## Albumin and globulin proteins in spelt flour grown at field site OLI (rows 1–282 of 565)

Salt-soluble albumins and globulins were extracted from whole-kernel flour of several spelt (Triticum spelta) varieties grown at one field location. Spelt is a hexaploid hulled wheat with the A, B and D genomes. This fraction carries the alpha-amylase/trypsin inhibitors (ATIs), which are studied for their role in wheat sensitivity. Identifications were made against a mixed Triticum database.

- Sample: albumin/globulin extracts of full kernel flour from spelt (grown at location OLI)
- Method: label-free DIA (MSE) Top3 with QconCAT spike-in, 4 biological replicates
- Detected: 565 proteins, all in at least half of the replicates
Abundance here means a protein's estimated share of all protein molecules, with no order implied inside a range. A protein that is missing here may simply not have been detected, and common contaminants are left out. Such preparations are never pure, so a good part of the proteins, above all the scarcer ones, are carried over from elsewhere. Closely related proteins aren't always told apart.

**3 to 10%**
gene or accession	protein
AAI	Dimeric alpha-amylase inhibitor
P17314	Alpha-amylase/trypsin inhibitor CM3
wtai-CM1	Alpha amylase inhibitor CM1
wtai-CM2	Putative alpha-amylase inhibitor CM2

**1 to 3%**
id	name
B9VRI3	Alpha-amylase inhibitor CM16 subunit
D2KFG9	Gliadin/avenin-like seed protein
Gsp-1D	Grain softness protein
I6PWK7	Dimeric alpha-amylase inhibitor
IMA1	Alpha-amylase inhibitor 0.28
LOC123095638	Cupin type-1 domain-containing protein
LOC123098890	AAI domain-containing protein
LOC123099243	Beta-amylase
LOC123102968	AAI domain-containing protein
LOC123105370	Cupin type-1 domain-containing protein
LOC123113644	Cupin type-1 domain-containing protein
LOC542894	Bifunctional inhibitor/plant lipid transfer protein/seed storage helical domain-containing protein
LOC543294	AAI domain-containing protein
Q7X9M2	Beta-amylase
TRITD_4Av1G201430	Uncharacterized protein
TRITD_4Bv1G004760	Uncharacterized protein
TRITD_4Bv1G206310	Beta-amylase
TRITD_5Av1G257530	Beta-amylase
TRITD_5Bv1G092570	Non-specific lipid-transfer protein
wmai-0.28	Putative alpha-amylase inhibitor 0.28

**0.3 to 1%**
id	protein
A4ZIV2	Monomeric alpha-amylase inhibitor
A5A4L4	Avenin-like b6
AVNLA	Avenin-like a1
B8YM21	Beta purothionin
glo-3B	Globulin 3B
Gsp1A	Grain softness protein
J7K291	Alpha purothionin
LOC123076946	SHSP domain-containing protein
LOC123095072	AAI domain-containing protein
LOC123095639	Cupin type-1 domain-containing protein
LOC123110140	Thaumatin-like protein
LOC123123158	Cupin type-1 domain-containing protein
LOC123164258	chitinase
LOC123169965	AAI domain-containing protein
LOC123180370	Uncharacterized protein
LOC123184531	AAI domain-containing protein
P16347	Endogenous alpha-amylase/subtilisin inhibitor
P82900	Non-specific lipid-transfer protein 2G
P82901	Non-specific lipid-transfer protein 2P
P83207	Chymotrypsin inhibitor WCI
Q4Z8L7	Class II chitinase
Q94G97	Gamma-gliadin
Q9SQG4	PR-4
TRITD_1Av1G143760	Uncharacterized protein
TRITD_3Av1G277510	Peroxidase
TRITD_4Av1G243510	Peroxidase
TRITD_4Bv1G004800	Uncharacterized protein
TRIUR3_25662	Histone H4

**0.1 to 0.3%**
gene or accession	protein
35D7.3	Oleosin
A0A0M5JZA8	LEA3
A0A1P8DSF5	Alpha-gliadin storage protein
A0A3B5YRG3	Dehydroascorbate reductase
A0A3B5YRR0	Chymotrypsin inhibitor-2
A0A3B5YTB0	Bifunctional inhibitor/plant lipid transfer protein/seed storage helical domain-containing protein
A0A3B6DFQ8	Tr-type G domain-containing protein
A0A3B6QJN8	Ubiquitin-like domain-containing protein
A0A3B6SRT8	Histone H2B
A7UME2	Xylanase inhibitor 725ACCN
ald	Fructose-bisphosphate aldolase
alphaCENH3	Centromeric histone H3
bd27k	Tri a Bd 27K
D3JUT3	Xylanase inhibitor protein I
E6Y2L2	Salt tolerant correlative protein
GAPC3	Glyceraldehyde-3-phosphate dehydrogenase
LMW-GS	Low-molecular-weight glutenin subunit
LOC100037548	SERPIN domain-containing protein
LOC100415869	Peroxiredoxin
LOC123074592	Uncharacterized protein
LOC123081580	Uncharacterized protein
LOC123081690	Cupin type-1 domain-containing protein
LOC123081860	Gamma-interferon-inducible lysosomal thiol reductase
LOC123083417	Bifunctional inhibitor/plant lipid transfer protein/seed storage helical domain-containing protein
LOC123088391	AAI domain-containing protein
LOC123093119	Cupin type-1 domain-containing protein
LOC123097754	Gamma-interferon-inducible lysosomal thiol reductase
LOC123108206	rRNA N-glycosidase
LOC123122480	Secretory protein
LOC123147162	Chitin-binding type-1 domain-containing protein
LOC123150111	Peroxidase
LOC123157961	Aldose 1-epimerase
LOC123158906	chitinase
LOC123158928	SMP domain-containing protein
LOC123161966	Thaumatin-like protein
LOC123162394	SHSP domain-containing protein
LOC123181082	Malate dehydrogenase
LOC123182352	Aldo_ket_red domain-containing protein
LOC123182837	Uncharacterized protein
LOC123182917	Uncharacterized protein
LOC123190733	Uncharacterized protein
LOC125537024	Globulin
LOC542887	Thaumatin-like protein
LOC542896	Beta-amylase
m-1	M-1
P04464	Calmodulin
P0CZ05	Avenin-like b2
P12783	Phosphoglycerate kinase, cytosolic
PDF16	Defensin
PR4	Pathogenesis-related protein 4
Q0Q5D4	Globulin 1
Q7XYF0	Seed storage protein
Q9M4M3	Alpha-gliadin
T1M110	Histone domain-containing protein
TRAES_3BF063200010CFD_c1	Core Histone H2A/H2B/H3 domain-containing protein
TRAES_3BF072300070CFD_c1	Peroxidase
TRITD_1Av1G008410	Uncharacterized protein
TRITD_1Av1G028650	CENP-T_C domain-containing protein
TRITD_1Av1G143780	Uncharacterized protein
TRITD_1Av1G156270	Uncharacterized protein
TRITD_1Av1G179140	Histone H4
TRITD_1Bv1G135990	Uncharacterized protein
TRITD_2Av1G034290	Sod_Cu domain-containing protein
TRITD_2Av1G043630	Thioredoxin domain-containing protein
TRITD_2Bv1G025720	Elongation factor 1-alpha
TRITD_2Bv1G043230	Superoxide dismutase
TRITD_3Av1G277270	Peroxidase
TRITD_3Bv1G023780	Uncharacterized protein
TRITD_4Av1G045640	Uncharacterized protein
TRITD_4Av1G125870	Uncharacterized protein
TRITD_4Bv1G040400	Uncharacterized protein
TRITD_5Av1G220580	H15 domain-containing protein
TRITD_5Bv1G218230	H15 domain-containing protein
TRITD_5Bv1G231210	rRNA N-glycosidase
TRITD_5Bv1G244110	AAI domain-containing protein
TRITD_7Av1G275330	Chitin-binding type-1 domain-containing protein
TRITD_7Bv1G146550	Uncharacterized protein
TRIUR3_09776	Non-specific lipid-transfer protein 2G
TRIUR3_24891	Uncharacterized protein
TRIUR3_32340	Luminal-binding protein 3

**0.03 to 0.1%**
gene or accession	protein name
A0A0K0KDM6	High molecular weight glutenin subunit 1Dy3
A0A1P8DTB4	Alpha-gliadin storage protein
A0A3B6A1L0	Uncharacterized protein
A0A3B6ER07	Peptidase A1 domain-containing protein
A0A3B6GUP3	Heat shock protein 70
A0A3B6GV05	Phytocyanin domain-containing protein
A0A3B6H789	Pectin acetylesterase
A0A3B6KPH4	Dehydrin
A0A3B6N0E5	Glutathione S-transferase
A0A3B6SQW0	Bifunctional inhibitor/plant lipid transfer protein/seed storage helical domain-containing protein
A0A3B6TW80	Knottins-like domain-containing protein
A0A455QQ25	Alpha-gliadin
A0A455QSC4	Alpha-gliadin
A0A4D6DJB4	Superoxide dismutase
A7LM55	Peptidyl-prolyl cis-trans isomerase
B5A8A6	Glutaredoxin
B8XU59	Low molecular weight glutenin
CAMPLR22A2D_LOCUS1134	Cysteine proteinase inhibitor
CAMPLR22A2D_LOCUS1202	4-hydroxy-7-methoxy-3-oxo-3,4-dihydro-2H-1,4-benzoxazin-2-yl glucosidebeta-D-glucosidase
CAMPLR22A2D_LOCUS2891	Uncharacterized protein
D0ES83	Gamma gliadin
G8CN59	Methanethiol oxidase
Gbl1	Storage protein
Gli-2	Alpha/beta-gliadin
Gli-B2-9	Alpha-gliadin
LEA5	LEA protein
LMW	Low molecular weight glutenin subunit t128
LMW-m2	Low molecular weight glutenin subunit
LOC100146095	Cupin type-1 domain-containing protein
LOC100415825	SERPIN domain-containing protein
LOC123040769	Cysteine proteinase inhibitor
LOC123045680	14-3-3 protein
LOC123045995	Glutaredoxin domain-containing protein
LOC123046487	Uncharacterized protein
LOC123049859	Uncharacterized protein
LOC123052269	Nucleoside diphosphate kinase
LOC123058513	Uncharacterized protein
LOC123066247	Uncharacterized protein
LOC123074307	Uncharacterized protein
LOC123079991	Fructose-bisphosphate aldolase
LOC123081835	VOC domain-containing protein
LOC123084873	SMP domain-containing protein
LOC123085748	Ricin B-type lectin domain-containing protein
LOC123085798	Cupin type-1 domain-containing protein
LOC123086265	Heat shock cognate 70 kDa protein
LOC123087337	Zeamatin-like protein
LOC123088596	Bifunctional inhibitor/plant lipid transfer protein/seed storage helical domain-containing protein
LOC123092206	Cupin type-1 domain-containing protein
LOC123094953	VOC domain-containing protein
LOC123095197	SMP domain-containing protein
LOC123096020	Dehydrin
LOC123097869	Histone H2A
LOC123099930	Cupin type-1 domain-containing protein
LOC123099942	Uncharacterized protein
LOC123100025	VOC domain-containing protein
LOC123104012	Uncharacterized protein
LOC123105027	Beta-glucosidase
LOC123107821	SMP domain-containing protein
LOC123122378	Knot1 domain-containing protein
LOC123125277	Knot1 domain-containing protein
LOC123125679	Bifunctional inhibitor/plant lipid transfer protein/seed storage helical domain-containing protein
LOC123125934	BOWMAN_BIRK domain-containing protein
LOC123127443	phosphoenolpyruvate carboxylase
LOC123128089	60S ribosomal protein L12
LOC123128248	Nucleoside diphosphate kinase
LOC123132047	Endoglucanase
LOC123134029	BOWMAN_BIRK domain-containing protein
LOC123141109	Endoglucanase
LOC123143676	Uncharacterized protein
LOC123148883	AAI domain-containing protein
LOC123150303	Bifunctional inhibitor/plant lipid transfer protein/seed storage helical domain-containing protein
LOC123156199	Peroxiredoxin
LOC123159855	Uncharacterized protein
LOC123169159	Uncharacterized protein
LOC123170103	BOWMAN_BIRK domain-containing protein
LOC123176155	rRNA N-glycosidase
LOC123182954	ATP synthase subunit beta
LOC123187446	PH domain-containing protein
LOC123187684	4-hydroxy-7-methoxy-3-oxo-3,4-dihydro-2H-1,4-benzoxazin-2-yl glucosidebeta-D-glucosidase
LOC542830	Secretory protein
LOC542987	Triosephosphate isomerase, cytosolic
LOC543084	Uncharacterized protein
LOC543318	Beta-amylase
P08489	Glutenin, high molecular weight subunit PW212
P20158	Defensin-like protein 1
P20159	Defensin-like protein 2
P27807	Histone H2B.1
P30569	EC protein I/II
P81713	Bowman-Birk type trypsin inhibitor
PDF26	Defensin
PDI	Protein disulfide-isomerase
PER1	1-Cys peroxiredoxin PER1
Pina-D1	Puroindoline a
Pinb-D1	Puroindoline b protein
Q43691	Trypsin/alpha-amylase inhibitor CMX2
Q52NZ6	Low molecular weight glutenin subunit
Q5UHH8	0.19 dimeric alpha-amylase inhibitor
s-2	S-2
T1MC80	NAC-A/B domain-containing protein
T1NNA6	Uncharacterized protein
TRAES_3BF048500040CFD_c1	Uncharacterized protein
TRITD_1Av1G028050	Uncharacterized protein
TRITD_1Av1G207570	Uncharacterized protein
TRITD_1Av1G219760	Malate dehydrogenase
TRITD_1Bv1G048970	40S ribosomal protein S4
TRITD_1Bv1G100840	Ldh_1_C domain-containing protein
TRITD_1Bv1G162470	Uncharacterized protein
TRITD_1Bv1G168420	Aldo_ket_red domain-containing protein
TRITD_2Av1G177620	Uncharacterized protein
TRITD_2Av1G240910	Uncharacterized protein
TRITD_2Av1G248570	Uncharacterized protein
TRITD_2Av1G267810	F-box domain-containing protein
TRITD_2Bv1G034950	Uncharacterized protein
TRITD_2Bv1G089710	Beta-amylase
TRITD_2Bv1G251130	Calreticulin
TRITD_3Bv1G255320	Peptidase A1 domain-containing protein
TRITD_4Av1G050690	Tr-type G domain-containing protein
TRITD_4Av1G054470	Uncharacterized protein
TRITD_4Av1G065600	Uncharacterized protein
TRITD_4Av1G156730	Uncharacterized protein
TRITD_4Av1G184810	Uncharacterized protein
TRITD_4Av1G193250	14_3_3 domain-containing protein
TRITD_4Av1G212260	Enolase_N domain-containing protein
TRITD_4Bv1G016970	Histone H2B
TRITD_4Bv1G037520	Thioredoxin domain-containing protein
TRITD_5Av1G005750	Uncharacterized protein
TRITD_5Av1G157760	HATPase_c domain-containing protein
TRITD_5Av1G160400	Uncharacterized protein
TRITD_5Av1G192450	UTP--glucose-1-phosphate uridylyltransferase
TRITD_5Bv1G237300	Tr-type G domain-containing protein
TRITD_6Av1G214650	Uncharacterized protein
TRITD_6Bv1G014610	AAI domain-containing protein
TRITD_7Av1G008200	AAI domain-containing protein
TRITD_7Av1G031110	Profilin
TRITD_7Av1G088430	Uncharacterized protein
TRITD_7Av1G131980	Glucose-1-phosphate adenylyltransferase
TRITD_7Bv1G120760	Glyceraldehyde-3-phosphate dehydrogenase
TRITD_7Bv1G228880	Glyco_hydro_19_cat domain-containing protein
TRIUR3_02355	Gamma-hordein-3
TRIUR3_05089	Globulin-1 S allele
TRIUR3_07685	Bifunctional inhibitor/plant lipid transfer protein/seed storage helical domain-containing protein
TRIUR3_09843	Superoxide dismutase
TRIUR3_11987	60S acidic ribosomal protein P1
TRIUR3_14372	Histone H2A
TRIUR3_16233	Alpha-1,4-glucan-protein synthase
TRIUR3_18522	Glutathione S-transferase DHAR2
TRIUR3_24152	SHSP domain-containing protein
TSA	2-Cys peroxiredoxin BAS1, chloroplastic
xi-IIB	Xylanase inhibitor
xiI	Xylanase inhibitor

Monomeric, dimeric and tetrameric (CM-type) ATIs dominate the upper ranks, led by CM3. Several lipid-transfer proteins, beta-amylases, cupin-type globulins and the chymotrypsin inhibitor WCI are also present.